TG O-16:0_18:0_20:4

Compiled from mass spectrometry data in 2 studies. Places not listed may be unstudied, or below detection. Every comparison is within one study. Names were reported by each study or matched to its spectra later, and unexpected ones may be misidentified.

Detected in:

  mPDAC1 cells (Mus musculus)  1 study
  pancreatic tumor cancer cells (Mus musculus)  1 study
  pancreatic cancer cells (Mus musculus)  1 study
  bone marrow-derived macrophages (Mus musculus)  1 study

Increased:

  alpha-eleostearic acid (50 uM, 24 h) vs vehicle, in RPMI, in mouse pancreatic ductal adenocarcinoma mPDAC1 cells cultured in RPMI: 2.3-fold (n=3)
  alpha-eleostearic acid (50 uM, 24 h) vs vehicle, in TIFM plus arginine, in mouse pancreatic ductal adenocarcinoma mPDAC1 cells cultured in TIFM supplemented with arginine (1.149 mM): 2.7-fold (n=3)
  tung oil-BSA vs fatty acid-free BSA, cells in TIFM, in mouse mPDAC1 pancreatic cancer cells cultured in TIFM (tumor interstitial fluid medium): 2.2-fold (n=3)
  arginine supplementation (1.149 mM) vs none, in TIFM with lipid-replete serum, in KrasG12D; Trp53-null mouse pancreatic ductal adenocarcinoma cells (mPDAC1) cultured in TIFM supplemented with 1.149 mM arginine vs KrasG12D; Trp53-null mouse pancreatic ductal adenocarcinoma cells (mPDAC1) cultured in TIFM: 3.6-fold (n=3)

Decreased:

  LPS plus IFNγ vs untreated, in bone marrow-derived macrophages from mice: 1.6-fold (n=4)
  lipid-depleted vs lipid-replete serum, in RPMI, in KrasG12D; Trp53-null mouse pancreatic ductal adenocarcinoma cells (mPDAC1) cultured in RPMI-1640: 2.6-fold (n=3)
  lipid-depleted vs lipid-replete serum, in TIFM, in KrasG12D; Trp53-null mouse pancreatic ductal adenocarcinoma cells (mPDAC1) cultured in TIFM: 1.9-fold (n=3)